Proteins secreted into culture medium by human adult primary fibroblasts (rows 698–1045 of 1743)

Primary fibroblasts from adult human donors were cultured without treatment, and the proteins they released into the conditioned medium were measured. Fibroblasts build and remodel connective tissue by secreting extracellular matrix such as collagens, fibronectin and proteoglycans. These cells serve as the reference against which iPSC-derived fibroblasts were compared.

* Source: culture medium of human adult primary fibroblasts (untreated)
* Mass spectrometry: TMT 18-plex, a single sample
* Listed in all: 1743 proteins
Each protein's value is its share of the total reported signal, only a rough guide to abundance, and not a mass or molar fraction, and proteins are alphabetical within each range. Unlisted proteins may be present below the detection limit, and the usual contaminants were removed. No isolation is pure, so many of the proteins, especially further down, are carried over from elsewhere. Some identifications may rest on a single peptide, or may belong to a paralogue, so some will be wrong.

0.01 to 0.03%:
ACLY: usual location: cytoplasm and cytosol; ACTR3: usual location: cytoplasm and cytoskeleton; ADA: usual location: cell membrane and cell junction; ADH5: usual location: cytoplasm; ADRM1: usual location: cytoplasm and nucleus; AHNAK2: usual location: nucleus; AIFM1: usual location: mitochondrion and cytoplasm; AIMP1: usual location: nucleus and cytoplasm; AK3: usual location: mitochondrion; ALDH2: usual location: mitochondrion; ALDH9A1: usual location: cytoplasm and cytosol; ANTXR1: usual location: cell membrane and cell projection; AP2A2: usual location: cell membrane and membrane; ARHGDIB: usual location: cytoplasm and cytosol; ARMT1; ARPC1A: usual location: cytoplasm and cytoskeleton; ASS1: usual location: cytoplasm and cytosol; ATP5F1A: usual location: mitochondrion and cell membrane; BAG3: usual location: nucleus and cytoplasm; BCAT1: usual location: cytoplasm; BCLAF1: usual location: cytoplasm and nucleus; BIN1: usual location: nucleus and cytoplasm; BLVRB: usual location: cytoplasm; BTD: usual location: secreted and extracellular space; C1QTNF6: usual location: secreted; CAB39: usual location: cytoplasm; CAVIN1: usual location: membrane and caveola; CCBE1: usual location: secreted.
CCDC40: usual location: cytoplasm and cell projection; CCL2: usual location: secreted; CCN5: usual location: secreted; CCT2: usual location: cytoplasm; CD2AP: usual location: cytoplasm and cytoskeleton; CD55: usual location: cell membrane and secreted; CD81: usual location: cell membrane and basolateral cell membrane; CLTA: usual location: cytoplasmic vesicle membrane and membrane; CLTB: usual location: cytoplasmic vesicle membrane and membrane; CNN2; CNN3; CNPY2: usual location: endoplasmic reticulum; COL4A1: usual location: secreted and extracellular space; COL5A3: usual location: secreted and extracellular space; COL7A1: usual location: secreted and extracellular space; COPB2: usual location: cytoplasm and cytosol; COPE: usual location: cytoplasm and Golgi; COPG1: usual location: cytoplasm and Golgi; CPQ: usual location: endoplasmic reticulum and Golgi; CRKL; CRLF1: usual location: secreted; CRTAP: usual location: secreted and extracellular space; CS: usual location: mitochondrion; CSRP1: usual location: nucleus; CSRP2: usual location: nucleus; CTTN: usual location: cytoplasm and cytoskeleton; CUL1; CXCL1: usual location: secreted.
CYB5R3: usual location: endoplasmic reticulum and mitochondrion; CYRIB: usual location: membrane and mitochondrion; DCBLD2: usual location: membrane; DCTN1: usual location: cytoplasm and cytoskeleton; DECR1: usual location: mitochondrion; DENR: usual location: cytoplasm; DIABLO: usual location: mitochondrion and cytoplasm; DKK1: usual location: secreted; DLK1: usual location: membrane and cytoplasm; DMBT1: usual location: secreted; DNAH6: usual location: cytoplasm and cytoskeleton; DNAJB11: usual location: endoplasmic reticulum; DNAJB4: usual location: cytoplasm and cell membrane; DPP3: usual location: cytoplasm and cytosol; DPP7: usual location: lysosome and cytoplasmic vesicle; DUSP3: usual location: nucleus and cytoplasm; DYNLL2: usual location: cytoplasm and cytoskeleton; EDIL3: usual location: secreted; EEF1B2; EFHD2: usual location: membrane raft; EHD2: usual location: cell membrane and membrane; EIF2A; EIF3G: usual location: cytoplasm and nucleus; EIF3J: usual location: cytoplasm; EIF4A1: usual location: cytoplasm and perinuclear region; EIF4H: usual location: cytoplasm and perinuclear region; ELOC: usual location: nucleus; ERAP1: usual location: endoplasmic reticulum.
ERO1A: usual location: endoplasmic reticulum and Golgi; ERP29: usual location: endoplasmic reticulum and melanosome; ESD: usual location: cytoplasm and cytoplasmic vesicle; EXTL2: usual location: endoplasmic reticulum and secreted; FAM114A2; FUBP1: usual location: nucleus; FUS: usual location: nucleus; G6PD: usual location: cytoplasm and cytosol; GALNT7: usual location: Golgi; GBA1: usual location: lysosome; GCNT1: usual location: Golgi; GGCT; GPC4: usual location: cell membrane and secreted; GSTA1: usual location: cytoplasm; H1-3: usual location: nucleus and chromosome; H2AX: usual location: nucleus and chromosome; HEBP1: usual location: cytoplasm; HIBCH: usual location: mitochondrion; HMGA2: usual location: nucleus; HMGN2: usual location: nucleus and cytoplasm; HNRNPAB: usual location: nucleus and cytoplasm; HNRNPC: usual location: nucleus; HNRNPR: usual location: nucleus and microsome; HPRT1: usual location: cytoplasm; HS1BP3; HSPH1: usual location: cytoplasm; IARS1: usual location: cytoplasm and cytosol; ICAM1: usual location: membrane.
IDH2: usual location: mitochondrion; IFT25: usual location: cell projection and cilium; IGFBP3: usual location: secreted and nucleus; IGSF8: usual location: cell membrane; IMPDH2: usual location: cytoplasm and nucleus; ISG15: usual location: cytoplasm and secreted; IST1: usual location: cytoplasmic vesicle and cytoplasm; KHSRP: usual location: nucleus and cytoplasm; KIAA0319L: usual location: cytoplasmic granule membrane and Golgi; KIAA1755; KIF5B: usual location: cytoplasm and cytoskeleton; KPNA3: usual location: cytoplasm and nucleus; KTN1: usual location: endoplasmic reticulum; LANCL1: usual location: cytoplasm and cell membrane; LETM1: usual location: mitochondrion; LIMA1: usual location: cytoplasm and cell junction; LNPEP: usual location: cell membrane and secreted; LPP: usual location: nucleus and cytoplasm; LRRC17: usual location: secreted and extracellular space; LRRC59: usual location: microsome membrane and endoplasmic reticulum; LRRFIP1: usual location: nucleus and cytoplasm; LZIC; MAN1B1: usual location: endoplasmic reticulum; MANF: usual location: secreted and endoplasmic reticulum; MAP1LC3B2: usual location: cytoplasmic vesicle and autophagosome membrane; MAP7D1: usual location: cytoplasm and cytoskeleton; MAPK14: usual location: cytoplasm and nucleus; MATN2: usual location: secreted.
MCM3: usual location: nucleus and chromosome; MEMO1; MIEN1: usual location: cytoplasm and cytosol; MMP19: usual location: secreted and extracellular space; MMP3: usual location: secreted and extracellular space; MTPN: usual location: cytoplasm and nucleus; MYH10: usual location: cell projection and lamellipodium; NAGA: usual location: lysosome; NECTIN2: usual location: cell membrane; NEXN: usual location: cytoplasm and cytoskeleton; NONO: usual location: nucleus and nucleolus; NUDT3: usual location: cytoplasm and nucleus; NUMA1: usual location: nucleus and nucleoplasm; OLFML2B: usual location: secreted; OXCT1: usual location: mitochondrion; P0DOX8 (Immunoglobulin lambda-1 light chain): usual location: secreted and cell membrane; P4HA1: usual location: endoplasmic reticulum; P4HA2: usual location: endoplasmic reticulum; PABPC1: usual location: cytoplasm and stress granule; PACSIN2: usual location: cytoplasm and cytoskeleton; PARP1: usual location: chromosome and nucleus; PCDHGC3: usual location: cell membrane; PCSK5: usual location: secreted and endomembrane system; PDLIM7: usual location: cytoplasm and cytoskeleton; PFDN2: usual location: nucleus and cytoplasm; PFN2: usual location: cytoplasm and cytoskeleton; PHPT1: usual location: cytoplasm; PLOD2: usual location: rough endoplasmic reticulum membrane.
PLXNB2: usual location: cell membrane; PPIC: usual location: cytoplasm; PPP1CB: usual location: cytoplasm and nucleus; PPP1R7: usual location: nucleus; PREP: usual location: cytoplasm; PRNP: usual location: cell membrane and Golgi; PROCR: usual location: membrane; PSG9: usual location: secreted; PSMA4: usual location: cytoplasm and nucleus; PSMB4: usual location: cytoplasm and nucleus; PSMD13; PSME2; PTPRG: usual location: membrane; QPCT: usual location: secreted; QPRT; RAB11B: usual location: recycling endosome membrane and cytoplasmic vesicle; RAB14: usual location: recycling endosome and early endosome membrane; RAB2A: usual location: endoplasmic reticulum and melanosome; RAB7A: usual location: cytoplasmic vesicle and phagosome membrane; RAI14: usual location: cytoplasm and cytoskeleton; RAP1B: usual location: cell membrane and cytoplasm; RARRES2: usual location: secreted; REXO2: usual location: mitochondrion and cytoplasm; RO60: usual location: cytoplasm; RPL13: usual location: cytoplasm; RPL21: usual location: cytoplasm and cytosol; RPL32: usual location: cytoplasm; RPL6: usual location: cytoplasm and cytosol.
RPS10: usual location: cytoplasm and nucleus; RPS11: usual location: cytoplasm and nucleus; RPS18: usual location: cytoplasm; RPS2: usual location: cytoplasm and nucleus; RPS21: usual location: cytoplasm and cytosol; RPS3A: usual location: cytoplasm and nucleus; RPS4X: usual location: cytoplasm and nucleus; SDC4: usual location: membrane and secreted; SEC13: usual location: cytoplasmic vesicle and copii-coated vesicle membrane; SEC23A: usual location: cytoplasmic vesicle and copii-coated vesicle membrane; SEC31A: usual location: cytoplasm and cytoplasmic vesicle; SEMA6D: usual location: cell membrane and cytoplasm; SEPTIN11: usual location: cytoplasm and cytoskeleton; SEPTIN2: usual location: cytoplasm and cytoskeleton; SEPTIN7: usual location: cytoplasm and chromosome; SEPTIN9: usual location: cytoplasm and cytoskeleton; SETD7: usual location: nucleus and chromosome; SF3B3: usual location: nucleus; SFPQ: usual location: nucleus and cytoplasm; SGCE: usual location: cell membrane and sarcolemma; SH3GL1: usual location: cytoplasm and early endosome membrane; SH3KBP1: usual location: cytoplasm and cytoskeleton; SHMT2: usual location: mitochondrion and cytoplasm; SLC16A3: usual location: cell membrane and basolateral cell membrane; SPARCL1: usual location: secreted and extracellular space; SPON1: usual location: secreted and extracellular space; sp[10]; sp[12].
sp[16]; sp[22]; SRRM2: usual location: nucleus; SSB: usual location: nucleus; ST13: usual location: cytoplasm; STX12: usual location: endosome membrane and Golgi; STX6: usual location: Golgi and recycling endosome membrane; STX8: usual location: membrane; SULF2: usual location: endoplasmic reticulum and Golgi; SUMF1: usual location: endoplasmic reticulum; SUMF2: usual location: endoplasmic reticulum; SUSD5: usual location: membrane; SYNCRIP: usual location: cytoplasm and microsome; TAX1BP1: usual location: cytoplasm and mitochondrion; TFG: usual location: endoplasmic reticulum; TGFB1: usual location: secreted and extracellular space; TGOLN2: usual location: cell membrane and Golgi; TIE1: usual location: cell membrane; TNKS1BP1: usual location: nucleus and cytoplasm; TNXB: usual location: secreted and extracellular space; TPM3: usual location: cytoplasm and cytoskeleton; TRHDE: usual location: membrane; TRIM25: usual location: cytoplasm and stress granule; TRIM28: usual location: nucleus; TSN: usual location: cytoplasm and nucleus; TWF1: usual location: cytoplasm and cytoskeleton; TXNDC12: usual location: endoplasmic reticulum; TXNDC17: usual location: cytoplasm.
UBE2K: usual location: cytoplasm; UBE2M; UBE2V1: usual location: nucleus; UBFD1; UFD1: usual location: nucleus and cytoplasm; UROD: usual location: cytoplasm and cytosol; VASP: usual location: cytoplasm and cytoskeleton; VPS26A: usual location: cytoplasm and endosome membrane; XPNPEP1: usual location: cytoplasm and cytosol; YAP1: usual location: cytoplasm and nucleus.

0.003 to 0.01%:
ABHD14B: usual location: cytoplasm and nucleus; ACAT1: usual location: mitochondrion; ADAM19: usual location: membrane; ALDH7A1: usual location: cytoplasm and cytosol; AMY2A: usual location: secreted and extracellular space; ANGPTL7: usual location: secreted; ARHGAP1: usual location: cytoplasm; ARPC4: usual location: cytoplasm and cytoskeleton; ART4: usual location: cell membrane; ASL; BCAP31: usual location: endoplasmic reticulum; BCAT2: usual location: mitochondrion; CACYBP: usual location: nucleus and cytoplasm; CCDC124: usual location: cytoplasm and cytoskeleton; CCDC25: usual location: cell membrane and endomembrane system; CD99: usual location: membrane.
CDH13: usual location: cell membrane and cytoplasm; COPS6: usual location: nucleus and cytoplasm; COX5B: usual location: mitochondrion; DCTD; DDT: usual location: cytoplasm; DLG1: usual location: cell membrane and basolateral cell membrane; DLST: usual location: mitochondrion and nucleus; DPP9: usual location: cytoplasm and cytosol; DPT: usual location: secreted and extracellular space; DSG2: usual location: cell membrane and cell junction; ECHS1: usual location: mitochondrion; EDF1: usual location: cytoplasm and nucleus; EIF2AK2: usual location: cytoplasm and nucleus; EPN1: usual location: cytoplasm and cell membrane; ERH: usual location: nucleus; FABP3: usual location: cytoplasm.
FAHD1: usual location: mitochondrion and cytoplasm; FAM180A: usual location: secreted; GLG1: usual location: Golgi and cytoplasm; GPNMB: usual location: cell membrane and melanosome membrane; GSTM3: usual location: cytoplasm; HINT1: usual location: cytoplasm and nucleus; HLA-C: usual location: cell membrane and endoplasmic reticulum; HM13: usual location: endoplasmic reticulum and membrane; HMGB2: usual location: nucleus and chromosome; HNRNPD: usual location: nucleus and cytoplasm; HPCAL1: usual location: membrane; IPO9: usual location: cytoplasm and nucleus; ITGA2: usual location: membrane; LACTB2: usual location: mitochondrion; LAMP2: usual location: lysosome and endosome membrane; MAGOHB: usual location: nucleus.
MAT2B; MATR3: usual location: nucleus; MOCS2: usual location: cytoplasm and cytosol; MT1E; NENF: usual location: secreted and extracellular space; NOTCH3: usual location: cell membrane and nucleus; PALM2AKAP2: usual location: apical cell membrane; PBDC1; PDAP1; PITPNA: usual location: cytoplasm and nucleus; PPIH: usual location: nucleus and cytoplasm; PPP2R1A: usual location: cytoplasm and nucleus; PRSS23: usual location: secreted; PSMB6: usual location: cytoplasm and nucleus; PSMD5; PSME1.
PSMG3; PTPRS: usual location: cell membrane and cell projection; PUDP; PUF60: usual location: nucleus; RANBP2: usual location: nucleus and nuclear pore complex; RCC2: usual location: nucleus and nucleolus; RPL19: usual location: cytoplasm; RPL4: usual location: cytoplasm; RPS15A: usual location: cytoplasm and nucleus; SBDS: usual location: cytoplasm and nucleus; SFRP1: usual location: secreted; SHB: usual location: cytoplasm and cell membrane; SNX12: usual location: membrane; TAX1BP3: usual location: cytoplasm and nucleus; THOP1: usual location: cytoplasm; TMOD3: usual location: cytoplasm and cytoskeleton.
TUFM: usual location: mitochondrion; USP14: usual location: cytoplasm and cell membrane; VPS26B: usual location: cytoplasm and membrane; WBP2: usual location: cytoplasm and nucleus; XPO1: usual location: cytoplasm and nucleus; XRCC6: usual location: nucleus and chromosome.